## SMCO4 – Single-pass membrane and coiled-coil domain-containing protein 4 in Homo sapiens

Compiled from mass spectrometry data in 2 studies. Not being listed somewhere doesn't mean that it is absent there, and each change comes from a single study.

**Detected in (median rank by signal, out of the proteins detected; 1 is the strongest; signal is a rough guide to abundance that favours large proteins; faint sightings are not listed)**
- BT-549 cells — rank 4400 of 7000 (1 study)
- T47D cells — rank 4800 of 6900 (1 study)

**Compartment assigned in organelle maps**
- endoplasmic reticulum — THP-1 cells